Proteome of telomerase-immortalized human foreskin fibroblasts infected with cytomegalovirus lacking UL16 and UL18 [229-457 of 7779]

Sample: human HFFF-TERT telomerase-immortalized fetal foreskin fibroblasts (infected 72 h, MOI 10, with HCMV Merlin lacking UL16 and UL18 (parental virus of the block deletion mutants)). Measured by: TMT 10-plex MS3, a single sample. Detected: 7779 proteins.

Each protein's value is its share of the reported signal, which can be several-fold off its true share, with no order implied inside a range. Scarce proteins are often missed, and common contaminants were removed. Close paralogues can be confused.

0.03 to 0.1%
gene	accession	organism
ABCF1	Q8NE71	Homo sapiens
ACAT1	P24752	Homo sapiens
ACIN1	Q9UKV3	Homo sapiens
ACO1	P21399	Homo sapiens
ACO2	Q99798	Homo sapiens
ADH5	P11766	Homo sapiens
AFDN	P55196	Homo sapiens
AFG3L2	Q9Y4W6	Homo sapiens
AHCY	P23526	Homo sapiens
AIFM1	O95831	Homo sapiens
AKAP9	Q99996	Homo sapiens
ALDH18A1	P54886	Homo sapiens
ALDH1L2	Q3SY69	Homo sapiens
ALDH9A1	P49189	Homo sapiens
AP2A1	O95782	Homo sapiens
AP2B1	P63010	Homo sapiens
AP3B1	O00203	Homo sapiens
ARCN1	P48444	Homo sapiens
ASPH	Q12797	Homo sapiens
ATAD3B	Q5T9A4	Homo sapiens
ATL3	Q6DD88	Homo sapiens
ATP1A1	P05023	Homo sapiens
ATP2A2	P16615	Homo sapiens
ATP6V1A	P38606	Homo sapiens
BASP1	P80723	Homo sapiens
CACYBP	Q9HB71	Homo sapiens
CAD	P27708	Homo sapiens
CAPN1	P07384	Homo sapiens
CAPZB	P47756	Homo sapiens
CARS1	P49589	Homo sapiens
CAVIN1	Q6NZI2	Homo sapiens
CCDC47	Q96A33	Homo sapiens
CFL1	P23528	Homo sapiens
CFL2	Q9Y281	Homo sapiens
CNBP	P62633	Homo sapiens
CNOT1	A5YKK6	Homo sapiens
COPG1	Q9Y678	Homo sapiens
CORO1C	Q9ULV4	Homo sapiens
CSDE1	O75534	Homo sapiens
CSE1L	P55060	Homo sapiens
CTNND1	O60716	Homo sapiens
CTSB	P07858	Homo sapiens
CTTN	Q14247	Homo sapiens
DARS1	P14868	Homo sapiens
DDB1	Q16531	Homo sapiens
DDX1	Q92499	Homo sapiens
DDX17	Q92841	Homo sapiens
DDX21	Q9NR30	Homo sapiens
DDX39B	Q13838	Homo sapiens
DDX5	P17844	Homo sapiens
DHX15	O43143	Homo sapiens
DNAJA2	O60884	Homo sapiens
DPYSL2	Q16555	Homo sapiens
ECPAS	Q5VYK3	Homo sapiens
EEF1D	P29692	Homo sapiens
EHD2	Q9NZN4	Homo sapiens
EIF2S1	P05198	Homo sapiens
EIF3B	P55884	Homo sapiens
EIF3CL	B5ME19	Homo sapiens
EIF3D	O15371	Homo sapiens
EIF3E	P60228	Homo sapiens
EIF4A1	P60842	Homo sapiens
EIF4G2	P78344	Homo sapiens
EIF5A	P63241	Homo sapiens
EPB41L2	O43491	Homo sapiens
ERP29	P30040	Homo sapiens
ESYT1	Q9BSJ8	Homo sapiens
ETF1	P62495	Homo sapiens
FH	P07954	Homo sapiens
FKBP5	Q13451	Homo sapiens
FSCN1	Q16658	Homo sapiens
FUBP1	Q96AE4	Homo sapiens
GART	P22102	Homo sapiens
GCC2	Q8IWJ2	Homo sapiens
GDI1	P31150	Homo sapiens
GFPT1	Q06210	Homo sapiens
GLOD4	Q9HC38	Homo sapiens
GMPS	P49915	Homo sapiens
GOT2	P00505	Homo sapiens
GSTP1	P09211	Homo sapiens
HADHB	P55084	Homo sapiens
HDGF	P51858	Homo sapiens
HEXB	P07686	Homo sapiens
HIP1R	O75146	Homo sapiens
HK1	P19367	Homo sapiens
HMGB1	P09429	Homo sapiens
HNRNPA1	P09651	Homo sapiens
HNRNPA3	P51991	Homo sapiens
HNRNPUL2	Q1KMD3	Homo sapiens
HSPB1	P04792	Homo sapiens
IGF2BP1	Q9NZI8	Homo sapiens
IGF2BP3	O00425	Homo sapiens
IGF2R	P11717	Homo sapiens
ILK	Q13418	Homo sapiens
ITGB1	P05556	Homo sapiens
KARS1	Q15046	Homo sapiens
KHSRP	Q92945	Homo sapiens
LAP3	P28838	Homo sapiens
LARP1	Q6PKG0	Homo sapiens
LDHA	P00338	Homo sapiens
LDHB	P07195	Homo sapiens
LETM1	O95202	Homo sapiens
LMO7	Q8WWI1	Homo sapiens
LONP1	P36776	Homo sapiens
LRP1	Q07954	Homo sapiens
LRRFIP1	Q32MZ4	Homo sapiens
LUZP1	Q86V48	Homo sapiens
MATR3	P43243	Homo sapiens
MDH1	P40925	Homo sapiens
MIA3	Q5JRA6	Homo sapiens
MXRA5	Q9NR99	Homo sapiens
MYBBP1A	Q9BQG0	Homo sapiens
MYCBP2	O75592	Homo sapiens
MYH11	P35749	Homo sapiens
MYO1C	O00159	Homo sapiens
NARS1	O43776	Homo sapiens
NASP	P49321	Homo sapiens
NSF	P46459	Homo sapiens
NUDC	Q9Y266	Homo sapiens
NUMA1	Q14980	Homo sapiens
NUP153	P49790	Homo sapiens
NUP93	Q8N1F7	Homo sapiens
NUP98	P52948	Homo sapiens
OGDH	Q02218	Homo sapiens
OLA1	Q9NTK5	Homo sapiens
OPA1	O60313	Homo sapiens
PAFAH1B1	P43034	Homo sapiens
PARK7	Q99497	Homo sapiens
PARP1	P09874	Homo sapiens
PCNA	P12004	Homo sapiens
PDCD11	Q14690	Homo sapiens
PGD	P52209	Homo sapiens
PITRM1	Q5JRX3	Homo sapiens
PLIN3	O60664	Homo sapiens
PLS3	P13797	Homo sapiens
POLR2A	P24928	Homo sapiens
PPA1	Q15181	Homo sapiens
PPP1R12A	O14974	Homo sapiens
PPP2R1A	P30153	Homo sapiens
PRDX6	P30041	Homo sapiens
PREP	P48147	Homo sapiens
PRPF6	O94906	Homo sapiens
PSAP	P07602	Homo sapiens
PSAT1	Q9Y617	Homo sapiens
PSMA1	P25786	Homo sapiens
PSMC1	P62191	Homo sapiens
PSMC2	P35998	Homo sapiens
PSMC5	P62195	Homo sapiens
PSMC6	P62333	Homo sapiens
PSMD11	O00231	Homo sapiens
PSMD12	O00232	Homo sapiens
PSMD3	O43242	Homo sapiens
PYGL	P06737	Homo sapiens
RACK1	P63244	Homo sapiens
RAD50	Q92878	Homo sapiens
RECQL	P46063	Homo sapiens
RIR1	Q6SW87	Human cytomegalovirus
RNF213	Q63HN8	Homo sapiens
ROCK2	O75116	Homo sapiens
RPL10A	P62906	Homo sapiens
RPL13A	P40429	Homo sapiens
RPL21	P46778	Homo sapiens
RPL23A	P62750	Homo sapiens
RPL24	P83731	Homo sapiens
RPL30	P62888	Homo sapiens
RPL32	P62910	Homo sapiens
RPL7A	P62424	Homo sapiens
RPS10	P46783	Homo sapiens
RPS19	P39019	Homo sapiens
RPS3A	P61247	Homo sapiens
RTCB	Q9Y3I0	Homo sapiens
RUVBL2	Q9Y230	Homo sapiens
S100A6	P06703	Homo sapiens
SARS1	P49591	Homo sapiens
SCFD1	Q8WVM8	Homo sapiens
SCP2	P22307	Homo sapiens
SEC31A	O94979	Homo sapiens
SEPTIN2	Q15019	Homo sapiens
SERBP1	Q8NC51	Homo sapiens
SF3B1	O75533	Homo sapiens
SF3B2	Q13435	Homo sapiens
SLTM	Q9NWH9	Homo sapiens
SMC1A	Q14683	Homo sapiens
SMC3	Q9UQE7	Homo sapiens
SMCHD1	A6NHR9	Homo sapiens
SPAG9	O60271	Homo sapiens
SRP54	P61011	Homo sapiens
SRPRA	P08240	Homo sapiens
SRRM2	Q9UQ35	Homo sapiens
SRRT	Q9BXP5	Homo sapiens
SSB	P05455	Homo sapiens
STAU1	O95793	Homo sapiens
SUPT5H	O00267	Homo sapiens
SUPT6H	Q7KZ85	Homo sapiens
SVIL	O95425	Homo sapiens
SYNCRIP	O60506	Homo sapiens
SYNE1	Q8NF91	Homo sapiens
TCOF1	Q13428	Homo sapiens
TES	Q9UGI8	Homo sapiens
THRAP3	Q9Y2W1	Homo sapiens
TNC	P24821	Homo sapiens
TNKS1BP1	Q9C0C2	Homo sapiens
TOMM70	O94826	Homo sapiens
TPP2	P29144	Homo sapiens
TRIP11	Q15643	Homo sapiens
TUBB6	Q9BUF5	Homo sapiens
TXNDC5	Q8NBS9	Homo sapiens
TXNL1	O43396	Homo sapiens
UBA2	Q9UBT2	Homo sapiens
UBE2O	Q9C0C9	Homo sapiens
UGGT1	Q9NYU2	Homo sapiens
UGP2	Q16851	Homo sapiens
UL112/UL113	Q6SW37	Human cytomegalovirus
UL141	Q6RJQ3	Human cytomegalovirus
UL34	F5HC16	Human cytomegalovirus
UL36	F5HAY6	Human cytomegalovirus
UL52	Q6SW79	Human cytomegalovirus
UL69	Q6SW73	Human cytomegalovirus
UL80	Q6SW62	Human cytomegalovirus
UL84	F5HB40	Human cytomegalovirus
UL98	F5HF49	Human cytomegalovirus
UPF1	Q92900	Homo sapiens
US22	F5HDC7	Human cytomegalovirus
USP14	P54578	Homo sapiens
VAPA	Q9P0L0	Homo sapiens
VARS1	P26640	Homo sapiens
VAT1	Q99536	Homo sapiens
WDR1	O75083	Homo sapiens
XPO1	O14980	Homo sapiens